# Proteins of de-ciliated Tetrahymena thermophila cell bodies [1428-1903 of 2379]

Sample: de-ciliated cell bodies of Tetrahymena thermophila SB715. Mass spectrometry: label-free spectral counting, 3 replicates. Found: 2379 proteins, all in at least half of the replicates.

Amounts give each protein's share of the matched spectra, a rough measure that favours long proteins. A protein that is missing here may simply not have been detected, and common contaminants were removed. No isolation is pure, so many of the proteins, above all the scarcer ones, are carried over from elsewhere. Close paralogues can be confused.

rank	gene or accession	protein name	abundance (ppm)
1428	TTHERM_00637700	Monooxygenase family protein	140
1429	TTHERM_00825280	FYRC multi-domain protein, putative	140
1430	TTHERM_00354710	E3 UFM1-protein ligase 1-like N-terminal domain-containing protein	140
1431	HPL6		140
1432	TTHERM_00112400	Oxygen-in-dependent coproporphyrinogen III family protein, putative	140
1433	AP1S1/2/3-2		140
1434	TTHERM_01013300	NADPHcytochrome P450 family reductase	140
1435	RAB6B		140
1436	TPT1		140
1437	TTN2		140
1438	RAB32		140
1439	TTHERM_00630460	Geranylgeranyl transferase type-2 subunit beta (EC 2.5.1.60) protein geranylgeranylation	140
1440	RAB3A		140
1441	TTHERM_00526760	Serine/Threonine kinase domain protein	140
1442	PRP10		140
1443	TTHERM_00079070	Chorismate synthase (EC 4.2.3.5) aromatic amino acid family biosynthetic process	140
1444	TTHERM_00264950	Gtr1/RagA G motif protein	140
1445	TTHERM_00530360	Inositol-1,3,4-trisphosphate 5/6-kinase (EC 2.7.1.159)" inositol trisphosphate metabolic process	140
1446	TTHERM_00470550	Vacuolar protein sorting-associated protein 51 homolog "endocytic recycling	140
1447	RAB6C		140
1448	TTHERM_01079090	Uncharacterized protein	140
1449	TTHERM_00856570	Uncharacterized protein	140
1450	TTHERM_00047340	Parathion hydrolase-related protein (Phosphotriesterase-related protein) catabolic process	140
1451	TTHERM_00823800	Ubiquitin carboxyl-terminal hydrolase (EC 3.4.19.12) ubiquitin-dependent protein catabolic process	140
1452	RABX32		140
1453	TTHERM_00797980	tRNA (adenine(58)-N(1))-methyltransferase (EC 2.1.1.220)	140
1454	TTHERM_00727500	Cytoplasmic tRNA 2-thiolation protein 2 protein urmylation	140
1455	DRH10		140
1456	KHD4		140
1457	TTHERM_00123680	Senescence-associated protein	140
1458	TTHERM_01029920	Amidinotransferase	140
1459	PRP19		140
1460	TTHERM_00084980	Like-Sm protein	140
1461	SFB2		140
1462	TTHERM_00079610	Papain family cysteine protease	140
1463	TTHERM_00962200	Importin-beta amine-terminal domain protein intracellular protein transport	140
1464	TTHERM_00219270	Heat shock protein HslVU, ATPase subunit HslU, putative	140
1465	TTHERM_00942980	CAIB/BAIF CoA-transferase family protein	140
1466	TTHERM_00492780	Hypoxanthine phosphoribosyltransferase (EC 2.4.2.8) IMP salvage	140
1467	TTHERM_00760610	HAD-family sub IIA hydrolase, TIGR01456, CECR5 containing protein	140
1468	TTHERM_00666430	Inosine-uridine preferring nucleoside hydrolase metabolic process	140
1469	TTHERM_00624300	Late endosomal/lysosomal adaptor and MAPK and MTOR activator 5 negative regulation of cysteine-type endopeptidase activity involved in apoptotic process	140
1470	TTHERM_00294580	UBX domain protein	140
1471	TTHERM_00437520	Tetratricopeptide repeat protein	140
1472	RPS2		140
1473	TTHERM_00136050	Alpha-galactosidase (EC 3.2.1.22) (Melibiase) carbohydrate metabolic process	140
1474	TTHERM_00399430	DnaK protein	140
1475	TTHERM_00313080	Acyl-CoA dehydrogenase	140
1476	TTHERM_01123890	Uncharacterized protein	140
1477	CFAP44-2		140
1478	TTHERM_00655610	Citrate synthase tricarboxylic acid cycle	140
1479	TTHERM_00777390	Protein phosphatase (EC 3.1.3.16)	140
1480	ERI2		140
1481	TTHERM_00448680	Adhesin domain-containing protein	140
1482	TTHERM_00522550	Mini-chromosome maintenance replisome factor	140
1483	EIF6		140
1484	TTHERM_000773209	Sjogren'S syndrome/scleroderma autoantigen 1 protein	140
1485	TTHERM_00564190	Tyrosine phosphatase	140
1486	RRP45		140
1487	TTHERM_00760790	NlpC/P60 family protein	140
1488	CCDC93		140
1489	TTHERM_000661568	Glutathione S-transferase, amine-terminal domain protein" glutathione metabolic process	140
1490	CSK1		140
1491	TTHERM_00577360	PA26 p53-induced protein (Sestrin) protein regulation of response to reactive oxygen species	140
1492	CTH4		140
1493	TTHERM_00686200	UBC core domain-containing protein	140
1494	RARS		140
1495	AK2-1		140
1496	TTHERM_00286790	Serine/Threonine kinase domain protein	140
1497	TTHERM_00077140	Uncharacterized protein	140
1498	TTHERM_00649120	Lon protease homolog (EC 3.4.21.-) protein catabolic process	140
1499	TTHERM_00145070	Zinc-binding dehydrogenase family oxidoreductase	140
1500	RSP8-1		140
1501	TTHERM_00051770	Synaptobrevin vesicle-mediated transport	130
1502	TTHERM_00945200	ABC1 family protein	130
1503	TTHERM_00476940	Uncharacterized protein	130
1504	RPL10A		130
1505	TTHERM_00852690	Protein kinase	130
1506	TTHERM_001108479	Nuclear transport factor 2	130
1507	TTHERM_00463800	Plasma-membrane choline transporter	130
1508	TTHERM_000649439	Dynein light chain microtubule-based process	130
1509	LC7B		130
1510	GST50		130
1511	TTHERM_00149580	50S ribosome-binding GTPase	130
1512	TTHERM_00790540	Cullin-4B protein ubiquitin-dependent protein catabolic process	130
1513	TTHERM_00895970	Adenosine/AMP deaminase	130
1514	TTHERM_00997790	DUF866 family protein	130
1515	TTHERM_01080330	Aldo/keto reductase family oxidoreductase potassium ion transport	130
1516	TTHERM_00024480	PX domain protein	130
1517	TTHERM_01055480	EF-hand pair protein	130
1518	CCF11		130
1519	TTHERM_00016530	Ribosomal RNA-processing protein 42	130
1520	TTHERM_00411880	Transmembrane protein, putative	130
1521	RPB2		130
1522	TTHERM_00766410	Inosine-uridine preferring nucleoside hydrolase metabolic process	130
1523	TTHERM_01108720	Uncharacterized protein	130
1524	CSY1		130
1525	PSMD14-2		130
1526	RPS16		130
1527	TTHERM_01217200	Poly(A)+ RNA export protein mRNA export from nucleus	130
1528	TTHERM_00532190	S-phase kinase-associated protein, putative	130
1529	TTHERM_00427560	Zinc-binding dehydrogenase family protein, putative	130
1530	TTHERM_00408720	SMP-30/gluconolaconase/LRE-like region protein	130
1531	TTHERM_00190790	NUDIX hydrolase	130
1532	TTHERM_00256920	Complex 1 protein, LYR family protein	130
1533	TTHERM_00241580	AAA family ATPase	130
1534	TTHERM_000312878	Leucine carboxyl methyltransferase 1 (EC 2.1.1.233) methylation	130
1535	CTH103		130
1536	TTHERM_00426310	Chaperone DnaJ	130
1537	TTHERM_00566780	Actin	130
1538	TTHERM_00599980	Uncharacterized protein	130
1539	TTHERM_01337360	PX-SNX-like domain protein	130
1540	TTHERM_00992830	Histone deacetylation protein RXT3 histone deacetylation	130
1541	TTHERM_00107090	Oxidoreductase, short chain dehydrogenase/reductase family protein	130
1542	SerH6		130
1543	RRM43		130
1544	KHD5		130
1545	TTHERM_00836620	Tetratricopeptide repeat protein	130
1546	TTHERM_00188930	Non-specific serine/threonine protein kinase (EC 2.7.11.1)	130
1547	RAB22		130
1548	TTHERM_00049020	Proline iminopeptidase (PIP) (EC 3.4.11.5) (Prolyl aminopeptidase)	130
1549	TTHERM_00130000	Transmembrane protein, putative	130
1550	TTHERM_01001440	Uncharacterized protein	130
1551	TTHERM_00633270	FAD-dependent oxidoreductase D-amino acid metabolic process	130
1552	TTHERM_00582310	Uncharacterized protein	130
1553	TTHERM_01220390	Uncharacterized protein	130
1554	TTHERM_01004940	Protein phosphatase 2C containing protein	130
1555	TTHERM_00046360	Uncharacterized protein	130
1556	RPS12		130
1557	TTHERM_00577340	WD-repeat phosphoinositide-interacting protein	130
1558	TTHERM_00725999	Transmembrane protein, putative	130
1559	TTHERM_01608700	AAA family ATPase	130
1560	TTHERM_00227880	Patatin family phospholipase lipid metabolic process	130
1561	TTHERM_000421119	NUDIX hydrolase	130
1562	TTHERM_00753340	PPPDE peptidase domain protein	130
1563	TTHERM_00137520	Oxygen-in-dependent coproporphyrinogen III family protein, putative	130
1564	TTHERM_000616099	Kinase domain protein	130
1565	CTR9		130
1566	TTHERM_00421040	RNA modification enzyme, MiaB family protein" tRNA modification	130
1567	TTHERM_00043820	UVR domain-containing protein	130
1568	TTHERM_00486650	Nucleotidyltransferase	130
1569	PPI9		130
1570	TTHERM_00549510	Uncharacterized protein	130
1571	TTHERM_00143530	RING-type E3 ubiquitin transferase (EC 2.3.2.27) protein ubiquitination	130
1572	GTP1		130
1573	RSPH9		130
1574	CTH62		130
1575	TTHERM_00474780	Glutamine-dependent NAD(+) synthetase (EC 6.3.5.1) (NAD(+) synthase [glutamine-hydrolyzing]) NAD biosynthetic process	130
1576	TTHERM_00884620	Trichohyalin-plectin-homology domain-containing protein	130
1577	TTHERM_00147630	WD domain, G-beta repeat protein	130
1578	TTHERM_00329720	Clusterin protein	130
1579	TTHERM_00335840	Not1 domain-containing protein	130
1580	TTHERM_00492740	Uncharacterized protein	130
1581	PRP2		120
1582	TTHERM_00075630	Nicotinamide-nucleotide adenylyltransferase (EC 2.7.7.1) NAD biosynthetic process	120
1583	UBC9		120
1584	TTHERM_00522540	dCTP pyrophosphatase 1 (EC 3.6.1.12) dCTP catabolic process	120
1585	TTHERM_00784570	Carboxy-terminal domain transketolase ribosome biogenesis	120
1586	TTHERM_00243970	DDRGK domain protein	120
1587	AUR1		120
1588	TTHERM_00569480	Uncharacterized protein	120
1589	TTHERM_01043360	CDK5RAP3-like protein, putative	120
1590	IFT80		120
1591	TTHERM_01326820	Roadblock/LC7 domain protein	120
1592	ATG82		120
1593	URM1		120
1594	TTHERM_00463150	Peptidase M16 inactive domain protein	120
1595	RPS17		120
1596	DMT1		120
1597	TTHERM_00378570	HCaRG protein	120
1598	TTHERM_00155330	PX-SNX-like domain protein	120
1599	TTHERM_00661480	Uncharacterized protein	120
1600	CPG1		120
1601	CTH3		120
1602	TTHERM_000703409	UBX domain protein	120
1603	TRM11		120
1604	TTHERM_00193700	cGMP-dependent protein kinase (EC 2.7.11.12)	120
1605	TTHERM_00256970	2 iron, 2 sulfur cluster-binding protein	120
1606	TTHERM_00558380	Serine/Threonine kinase domain protein	120
1607	TTHERM_00194740	HECT domain and RCC1-like domain protein	120
1608	RRM3		120
1609	TTHERM_00836660	50S ribosome-binding GTPase	120
1610	TTHERM_00558360	Kinase domain protein	120
1611	RPL8		120
1612	TTHERM_00151380	ATP:guanido phosphotransferase, carboxy-terminal domain protein" phosphocreatine biosynthetic process	120
1613	AP1S1/2/3-1		120
1614	TTHERM_00725860	CAF1 family ribonuclease	120
1615	TTHERM_00213630	Transmembrane protein, putative	120
1616	TTHERM_00030260	Divergent AAA domain protein	120
1617	TTHERM_00213590	Uncharacterized protein	120
1618	PPI8		120
1619	TTHERM_00371000	NUDIX hydrolase	120
1620	TTHERM_00780830	Ubiquinone biosynthesis hydroxylase, UbiH/UbiF/VisC/COQ6 family protein" ubiquinone biosynthetic process	120
1621	TTHERM_00535620	PUB domain protein	120
1622	TTHERM_00106820	Microtubule-associated protein Jupiter	120
1623	TTHERM_00498150	AAA domain protein	120
1624	RPS15		120
1625	TTHERM_00158270	Antioxidant, AhpC/TSA family protein	120
1626	PPI12		120
1627	TTHERM_00691610	Tubulin folding cofactor B	120
1628	RPN15		120
1629	TTHERM_00942970	Protein phosphatase 2C containing protein	120
1630	TTHERM_00530210	Adenylyltransferase and sulfurtransferase MOCS3 homolog (UBA4 homolog) (Ubiquitin-like protein activator 4 homolog)	120
1631	TTHERM_00486300	Tetratricopeptide repeat protein	120
1632	TTHERM_00559750	CAP-gly domain protein	120
1633	TTHERM_00134770	Fumarylacetoacetate hydrolase family protein	120
1634	TTHERM_00566660	Aldose 1-epimerase (EC 5.1.3.3) hexose metabolic process	120
1635	TTHERM_00214740	3-hydroxyisobutyryl-CoA hydrolase, mitochondrial (EC 3.1.2.4) (3-hydroxyisobutyryl-coenzyme A hydrolase)" branched-chain amino acid catabolic process	120
1636	RRM28		120
1637	TTHERM_00558400	Transmembrane protein, putative	120
1638	TTHERM_01435690	Trafficking protein particle complex subunit Golgi vesicle transport	120
1639	TTHERM_01044650	Uncharacterized protein	120
1640	TTHERM_000255649	Ataxin-2 amine-terminal region family protein	120
1641	TTHERM_00637570	Bis(5'-adenosyl)-triphosphatase	120
1642	RPP0		120
1643	TTHERM_00361880	CLASP amine-terminal protein	120
1644	TTHERM_00520890	Transmembrane protein	120
1645	TRM8		120
1646	TTHERM_00136389	Ankyrin domain protein	120
1647	TTHERM_000052539	Uncharacterized protein	120
1648	TTHERM_00499650	Uncharacterized protein	120
1649	RPS11		120
1650	TUB/TULP		120
1651	TTHERM_00140860	Tetratricopeptide repeat protein	120
1652	RAB57		120
1653	FAND1		120
1654	EFhand-2		120
1655	USPfamily-14		120
1656	TTHERM_01001450	Plant dual-specificity MAP kinase kinase family domain protein	120
1657	FEN1		120
1658	TTHERM_00444650	Serine/Threonine kinase domain protein	120
1659	TTHERM_00760540	MAP kinase kinase 1 interacting protein regulation of TOR signaling	120
1660	TTHERM_01055570	Serine/threonine-protein phosphatase (EC 3.1.3.16) calcineurin-mediated signaling	120
1661	TTHERM_01020860	Elongation factor Tu GTP-binding domain protein	120
1662	TTHERM_00070730	Midasin ribosomal large subunit assembly	110
1663	TTHERM_01143890	RRM domain-containing protein	110
1664	TTHERM_000765349	Tetratricopeptide repeat protein	110
1665	EPN3		110
1666	TTHERM_00294790	Eukaryotic translation initiation factor 2A	110
1667	TTHERM_000245449	Cyclic nucleotide-binding domain protein	110
1668	TTHERM_00196450	Uncharacterized protein	110
1669	TTHERM_00532370	Thioredoxin domain protein	110
1670	TTHERM_00703440	Metallopeptidase family M24 containing protein	110
1671	SPS1		110
1672	TTHERM_00266400	Acyl-CoA thioester hydrolase	110
1673	TTHERM_00224620	Glycerol kinase (EC 2.7.1.30) glycerol-3-phosphate metabolic process	110
1674	TTHERM_00245470	Uncharacterized protein	110
1675	TTHERM_00492440	Ubiquitin thioesterase (EC 3.4.19.12) protein K48-linked deubiquitination	110
1676	TTHERM_00125460	Monothiol glutaredoxin-S11 protein	110
1677	TTHERM_00019680	FYVE zinc finger protein	110
1678	NRK28		110
1679	TTHERM_00444420	Elongation factor Tu GTP-binding domain protein	110
1680	SWI3		110
1681	LRS2		110
1682	TTHERM_00079910	116 kDa U5 small nuclear ribonucleoprotein component (U5 snRNP-specific protein, 116 kDa)" mRNA processing	110
1683	TTHERM_01125120	Immobilization antigen	110
1684	TGT2		110
1685	RPS18		110
1686	TTHERM_00558270	Carbonic anhydrase (EC 4.2.1.1) (Carbonate dehydratase) carbon utilization	110
1687	TTHERM_00255660	Transmembrane protein, putative	110
1688	TTHERM_00196300	Carboxymuconolactone decarboxylase family protein	110
1689	TTHERM_00016370	WD domain, G-beta repeat protein	110
1690	TTHERM_00787180	DUF2237 family protein	110
1691	PLK3		110
1692	TTHERM_00756460	Eukaryotic translation initiation factor 4E	110
1693	TTHERM_00550720	Ubiquitin-conjugating enzyme	110
1694	TTHERM_00594300	Transmembrane protein, putative	110
1695	UFD1		110
1696	CSL4		110
1697	TTHERM_00053780	RNA recognition motif protein	110
1698	TTHERM_00975330	ATP12 chaperone protein proton-transporting ATP synthase complex assembly	110
1699	TTHERM_00685980	Uncharacterized protein	110
1700	TTHERM_00263010	Serine/Threonine kinase domain protein	110
1701	TTHERM_00502620	NUDIX hydrolase	110
1702	TTHERM_00426240	Uncharacterized protein	110
1703	TTHERM_01039810	Protein kinase	110
1704	TTHERM_00661530	Class I/II aminotransferase biosynthetic process	110
1705	TTHERM_00043790	DNA-directed RNA polymerase I subunit RPA34.5 transcription by RNA polymerase I	110
1706	TTHERM_00374880	Carbonic anhydrase (EC 4.2.1.1) (Carbonate dehydratase) carbon utilization	110
1707	TTHERM_00355330	Oxysterol-binding protein	110
1708	TTHERM_00649180	Splicing factor subunit 3, putative	110
1709	RPS22		110
1710	TTHERM_00082220	Tim10/DDP family zinc finger protein	110
1711	TTHERM_00079800	Biogenesis of lysosome-related organelles complex-1 subunit 2	110
1712	TTHERM_00670480	Peptidase M16 inactive domain protein proteolysis	110
1713	TTHERM_00194400	Uncharacterized protein	110
1714	TTHERM_00640030	OsmC family protein	110
1715	NAA50		110
1716	TTHERM_00335740	Transmembrane protein, putative	110
1717	TTHERM_000193899	Uncharacterized protein	110
1718	TTHERM_00637498	TFIIB-type domain-containing protein	110
1719	TTHERM_000522689	SAM-dependent RNA methyltransferase, putative" methylation	110
1720	IBD1		110
1721	TTHERM_01031120	HVA22/TB2/DP1 family protein	110
1722	TTHERM_00059030	Alpha/beta hydrolase family protein	110
1723	MDH2		110
1724	TTHERM_00455310	Poly(A)-specific ribonuclease (EC 3.1.13.4)	110
1725	TTHERM_000094109	RNA recognition motif protein	110
1726	TTHERM_01169380	Uncharacterized protein	110
1727	APM1		110
1728	TTHERM_00566680	14-3-3 family protein 14-3-3 beta/zeta	110
1729	TTHERM_00529570	Nucleotide-sensitive chloride conductance regulator	110
1730	TTHERM_00929550	Pyridoxal-dependent decarboxylase domain protein cellular amino acid metabolic process	100
1731	TTHERM_00446350	Programmed cell death protein 2, carboxy-terminal domain protein	100
1732	TTHERM_00227400	Uncharacterized protein	100
1733	TTHERM_01048080	Patatin-like phospholipase family protein lipid metabolic process	100
1734	NRK24		97
1735	IFT121		97
1736	TTHERM_00024320	Chromosome condensation regulator repeat protein	97
1737	CAR1		97
1738	MRNO31		97
1739	TTHERM_00477020	Uncharacterized protein	97
1740	ATG10		97
1741	COMMD3		97
1742	PRP8		97
1743	TTHERM_01467280	Hydroxyacylglutathione hydrolase	97
1744	TTHERM_00941500	Uncharacterized protein	96
1745	RRP4		96
1746	CTH37		96
1747	TTHERM_00129710	WD domain, G-beta repeat protein	96
1748	TTHERM_00250870	Dual specificity phosphatase domain protein	96
1749	TTHERM_000940350	CAF1 family ribonuclease	96
1750	TTHERM_00494880	GYF domain-containing protein	96
1751	TTHERM_00703820	Protein disulfide isomerase, putative	96
1752	IFT139		96
1753	TTHERM_00343480	Uncharacterized protein	96
1754	TTHERM_00522030	Basic region leucine zipper protein	96
1755	TTHERM_00732720	UbiE/COQ5 family methyltransferase methylation	96
1756	TTHERM_00038830	SNF7 family protein vacuolar transport	96
1757	TTHERM_00118630	Serine/threonine-protein phosphatase 2A activator (EC 5.2.1.8) (Phosphotyrosyl phosphatase activator)	96
1758	TTHERM_000222319	Uncharacterized protein	96
1759	TTHERM_00340170	Cold-shock DNA-binding domain protein	96
1760	TTHERM_01028770	Nucleolar GTP-binding protein 2	96
1761	TTHERM_00670320	NLI interacting factor-like phosphatase	96
1762	TTHERM_00455120	Fes1 domain-containing protein	96
1763	TTHERM_00703680	Serine/Threonine kinase domain protein	96
1764	TTHERM_00456930	Uncharacterized protein	96
1765	TTHERM_01179820	F-box protein	96
1766	TTHERM_000193549	Transmembrane protein, putative	96
1767	TTHERM_00295650	Serine/Threonine kinase domain protein	96
1768	TTHERM_00196250	MSP (Major sperm protein) domain protein	96
1769	TTHERM_00112420	Uncharacterized protein	96
1770	ELP2		96
1771	TTHERM_01513250	BTB/POZ domain protein	96
1772	TTHERM_01310150	Ser/thr phosphatase family protein	96
1773	TTHERM_00086890	Transmembrane protein, putative	96
1774	TTHERM_00558250	SNARE domain protein vesicle-mediated transport	96
1775	TTHERM_00658950	Diphthamide synthesis protein	96
1776	TTHERM_00059140	Calpain family cysteine protease	96
1777	TTHERM_000014929	Kinesin motor domain protein	96
1778	TTHERM_00293370	Clathrin light chain intracellular protein transport	96
1779	TTHERM_00530710	HAD-family sub IIA hydrolase, TIGR01456, CECR5 containing protein	96
1780	TTHERM_00497550	Vesicle transport V-SNARE protein protein transport	96
1781	FOP1		96
1782	TTHERM_00300080	EF-hand pair protein	96
1783	TTHERM_00131200	Cullin family protein ubiquitin-dependent protein catabolic process	96
1784	TTHERM_00128900	Kinase domain protein	96
1785	PSMD9		96
1786	TTHERM_00313340	GNAT family acetyltransferase	96
1787	TTHERM_00079720	SNF7 family protein vacuolar transport	96
1788	IFT20		96
1789	TTHERM_00220730	Tubulin-folding cofactor C cell morphogenesis	96
1790	TTHERM_00689970	Pleckstrin 2 pleckstrin-like (PH) domain protein	96
1791	TTHERM_00819550	Deoxyhypusine synthase peptidyl-lysine modification to peptidyl-hypusine	96
1792	TTHERM_000074329	Nuclear movement protein	96
1793	TTHERM_00715760	Uncharacterized protein	96
1794	TTHERM_000681749	Rhodanese-like domain protein glutathione metabolic process	96
1795	DYN1		96
1796	TTHERM_00185910	Uncharacterized protein	96
1797	TTHERM_00290830	Lactonase, 7-bladed beta-propeller	95
1798	TTHERM_00790940	Kinesin-like protein microtubule-based movement	95
1799	TTHERM_00151890	Pyridoxal phosphate homeostasis protein (PLP homeostasis protein)	95
1800	TTHERM_00537470	AFG1 family ATPase	95
1801	RRM61		87
1802	TTHERM_000194439	Amine-terminal domain cyclin, putative	87
1803	TTHERM_00145230	Zinc-binding dehydrogenase family oxidoreductase	87
1804	TTHERM_00437620	XPG I-region family protein	87
1805	TTHERM_00343470	Uncharacterized protein	87
1806	TTHERM_000509119	Uncharacterized protein	87
1807	TTHERM_00462849	Spt4/RpoE2 zinc finger protein	87
1808	TTHERM_000297109	Uncharacterized protein	87
1809	TTHERM_00999050	Uncharacterized protein	87
1810	TTHERM_00499350	DNL zinc finger protein	87
1811	NMD3		87
1812	TTHERM_00129510	DUF4246 domain-containing protein	87
1813	TTHERM_00760310	Papain family cysteine protease	87
1814	YARS2		87
1815	TTHERM_00043840	Kelch motif protein	87
1816	TTHERM_00113310	RNA polymerase II-binding domain protein	87
1817	TTHERM_00420010	SAM domain and HD domain protein	87
1818	TTHERM_00158190	ARF GTPase activator positive regulation of GTPase activity	87
1819	TTHERM_00414420	Monomeric sarcosine oxidase	87
1820	TTHERM_00961950	RNA recognition motif protein	87
1821	TTHERM_00675720	RAP domain protein	87
1822	NIT2		87
1823	USPfamily-29		87
1824	TTHERM_00088080	Cullin family protein ubiquitin-dependent protein catabolic process	87
1825	TTHERM_00575370	Uncharacterized protein	87
1826	TTHERM_00388560	EF-hand pair protein	87
1827	TTHERM_00161830	Nucleic acid-binding protein, putative	87
1828	TTHERM_00218620	Notchless protein, putative	87
1829	TIF1		87
1830	OTUB1/2		87
1831	TTHERM_00825710	Alpha/beta fold hydrolase	87
1832	TTHERM_00293300	RAP domain protein	87
1833	RAB13A		87
1834	TTHERM_00713270	Uncharacterized protein	87
1835	TTHERM_01169430	Peptidase C39 family protein	87
1836	TTHERM_00378620	Cytochrome C oxidase subunit Vb protein	87
1837	TTHERM_00537340	IBR domain protein	87
1838	RFA2		87
1839	RPL6		87
1840	TTHERM_01150420	Transmembrane protein	87
1841	TTHERM_01229030	Probable UDP-N-acetylglucosamine--peptide N-acetylglucosaminyltransferase SPINDLY gibberellic acid mediated signaling pathway	87
1842	INP52�		87
1843	RRP42		87
1844	RAB6D		87
1845	KHD3		87
1846	RPS7		87
1847	TTHERM_00657240	Amine-terminal domain guanylate-binding protein	87
1848	TTHERM_00263110	Divergent AAA domain protein	87
1849	TTHERM_00865400	HAD-family sub IIA hydrolase, TIGR01456, CECR5 containing protein	87
1850	TTHERM_00581610	Transmembrane protein, putative	87
1851	TTHERM_000267919	RNA recognition motif protein	86
1852	TMK1		86
1853	TTHERM_00161720	Zinc finger protein	86
1854	KHD2		86
1855	RAB2F		86
1856	TTHERM_000685939	Uncharacterized protein	86
1857	PACRG-2		86
1858	ENKUR		86
1859	RSPH1-2		86
1860	TTHERM_000287919	Uncharacterized protein	86
1861	TTHERM_00622660	Uncharacterized protein	86
1862	TTHERM_00370650	Tetratricopeptide repeat protein	86
1863	TTHERM_000809379	Kinase domain protein	86
1864	TTHERM_00388160	MFS transporter glutamine metabolic process	86
1865	TTHERM_00155590	HMG box protein, putative	86
1866	TTHERM_00535410	Transmembrane protein, putative" vesicle-mediated transport	86
1867	TTHERM_00923020	Threonine ammonia-lyase (EC 4.3.1.19) isoleucine biosynthetic process	86
1868	TTHERM_00218750	E3 ubiquitin-protein ligase UBR4	86
1869	MRNC40		86
1870	TTHERM_00455350	Transmembrane protein, putative	86
1871	TTHERM_01179780	Casein kinase I (EC 2.7.11.1)	86
1872	TTHERM_01232260	PHD-finger protein	86
1873	DIC3		86
1874	CTH34		86
1875	TTHERM_00245190	Synaptobrevin vesicle-mediated transport	86
1876	TTHERM_00442140	Uncharacterized protein	86
1877	TTHERM_00352190	Lipase family protein lipid metabolic process	86
1878	MCM2		78
1879	TTHERM_00266700	Transmembrane protein	78
1880	TTHERM_01107400	Iron-sulfur cluster assembly accessory protein iron-sulfur cluster assembly	78
1881	TTHERM_00727510	Uncharacterized protein	78
1882	TTHERM_00112660	FHA domain protein	78
1883	TTHERM_00375170	Ankyrin domain protein	78
1884	RRM36		77
1885	TTHERM_00500820	Uncharacterized protein	77
1886	NCB2		77
1887	TTHERM_00530590	Synaptobrevin vesicle-mediated transport	77
1888	TTHERM_00290740	Uncharacterized protein	77
1889	TTHERM_00470720	Uncharacterized protein	77
1890	TTHERM_00632890	Kinesin-associated protein	77
1891	TTHERM_001014709	Non-specific serine/threonine protein kinase (EC 2.7.11.1) tRNA processing	77
1892	TTHERM_000683404	GDP-L-galactose phosphorylase, putative	77
1893	TTHERM_00058260	Aldo/keto reductase family oxidoreductase	77
1894	MNS1		77
1895	RRM62		77
1896	TTHERM_00624470	Non-canonical purine NTP pyrophosphatase, RdgB/HAM1 family protein" nucleoside triphosphate catabolic process	77
1897	TTHERM_00290660	Elongation factor Tu GTP-binding domain protein	77
1898	TTHERM_00773470	FHA domain protein	77
1899	TTHERM_001228989	Aspartyl/asparaginyl beta-hydroxylase family protein peptidyl-aspartic acid hydroxylation	77
1900	TTHERM_00151450	Uncharacterized protein	77
1901	TTHERM_00085040	AIG2 family protein	77
1902	TTHERM_00563900	SET domain protein methylation	77
1903	PRP9		77